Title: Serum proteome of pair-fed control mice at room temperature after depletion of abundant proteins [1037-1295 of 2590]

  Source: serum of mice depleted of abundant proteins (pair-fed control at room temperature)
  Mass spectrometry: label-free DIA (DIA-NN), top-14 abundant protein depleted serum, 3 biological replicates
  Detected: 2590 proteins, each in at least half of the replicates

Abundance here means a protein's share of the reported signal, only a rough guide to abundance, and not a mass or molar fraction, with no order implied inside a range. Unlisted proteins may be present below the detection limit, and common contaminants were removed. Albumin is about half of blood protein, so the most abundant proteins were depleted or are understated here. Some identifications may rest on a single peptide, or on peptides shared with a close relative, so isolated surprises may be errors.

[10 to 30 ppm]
  Abi2
  Acly
  Acp5
  Add2
  Adh7
  Aldob
  Alox12
  Angptl4
  Anp32a/Anp32b/Anp32c
  Ap2a1
  Ap3d1
  Ap3s1
  Apcs
  Aprt
  Arcn1
  Arg1
  Arhgef1
  Arih1
  Arl2
  Arpc4
  Asah1
  Asph
  Atp6v1h
  Basp1
  Bcr
  Bmp1
  Bola2
  Brk1
  Btf3
  C2
  Ca3
  Capg
  Capzb
  Carhsp1
  Cavin1
  Ccdc124
  Ccl8
  Cd36
  Cdc42bpb
  Cdk2
  Ces1c
  Clpx
  Cnmd
  Cnn3
  Coa3
  Col1a1
  Copa
  Coro1a
  Cpsf6
  Cpt2
  Crat
  Cryab
  Csk
  Cthrc1
  Ctsg
  D1Pas1/Ddx3y/Ddx3x
  Dab2
  Dapp1
  Dennd2d
  Dhdh
  Dld
  Dlgap4
  Dnajc7
  Dnm1l
  Dnm2
  Dpysl2
  Drap1
  Dsg2
  Dsp
  Dync1li1
  Eci1
  Eef1d
  Eef1e1
  Efemp1
  Efhd2
  Eif2d
  Eif3f
  Eif3g
  Emilin1
  Eno4
  Ephx2
  Erp44
  Fam114a2
  Fam50b/Fam50a
  Fam98b
  Fasn
  Fkbp5
  Fmo5
  G6pdx
  Gbp7
  Gimap4
  Git1/Git2
  Gnai2
  H2-K1
  Hadha
  Hars1
  Hexa
  Hmcn2
  Hmga1
  Hmgb3
  Hmgcs2
  Hnmt
  Hnrnpa2b1
  Hnrnpul1
  Hs6st3/Hs6st1
  Hsd17b4
  Hspa2
  Hspd1
  Hsph1
  Htatip2
  Htra4
  Ifit1
  Iglc2/Iglc3
  Ihh
  Impdh2
  Inhbc
  Ipo9
  Irgq
  Itga2
  Itga2b
  Itpa
  Klk1b21/Klk1b24
  Kpna4/Kpna3
  Ldlrap1
  Loxl1
  Lrba
  Magoh/Magohb
  Manf
  Mapkapk2
  Mars1
  Metap1
  Mib1
  Mlkl
  Mmp14
  Mms19
  Mob3a/Mob3b
  Mogs
  Mtdh
  Mtss2
  Mycbp
  Myo6
  Napa
  Naprt
  Nbeal2
  Ndrg2
  Nipsnap1
  Nolc1
  Npnt
  Nt5c3a
  Nudcd2
  Nup93
  Ogfr
  Olfm3
  Orm2/Orm1
  Pank2/Pank3
  Parp12
  Parvb
  Pcif1
  Picalm
  Pik3cb
  Pip5k1a
  Pip5k1c
  Pla2g4c
  Plcg2
  Ppm1h
  Ppp1cb
  Ppp1r11
  Ppp2cb/Ppp2ca
  Ppp2r1b
  Ppp2r5a
  Prdx6
  Prkaa1/Prkaa2
  Prkca/Prkcb
  Proz
  Psmb3
  Psmc6
  Psmd12
  Psmd2
  Psme3
  Ptms
  Ptpn6
  Pura
  Qdpr
  Qsox2
  Rab12
  Rab18
  Rab27b
  Rab2a/Rab2b
  Rabl3
  Rabl6
  Ralbp1
  Rangap1
  Rasgrp2
  Rbx1
  Reps1
  Retn
  Rhof
  Riok3
  Rnaset2a/Rnaset2b
  Rpl15
  Rpl3/Rpl3l
  Rplp2
  Rps12
  Rps17
  Rps7
  S100a8
  Scfd1
  Scp2
  Selp
  Serf1/Serf2
  Serpina7
  Sh3glb2
  Shmt1
  Shoc2
  Slfn14
  Snrnp70
  Snrpd1
  Snrpd3
  Snx3
  Spart
  Sptbn1
  Src/Fyn/Yes1
  Srp14
  St3gal1
  St8sia4
  Stx11
  Stxbp3
  Sucla2
  Sult1b1
  Swap70
  Syk
  Syncrip
  Tardbp
  Tes
  Thumpd3
  Tjp2
  Tnfaip2
  Tnni1
  Tns1
  Tor1a
  Trim23
  Trim25
  Ttn
  Tubb1
  Ubash3b
  Ube2e1/Ube2e3/Ube2e2
  Ube2i
  Ube2n
  Unc13d
  Usp5
  Vav1/Vav3
  Vnn1
  Vps45
  Vps4a
  Vwce
  Wasf2
  Wdr82
  Ywhaq
  Zranb2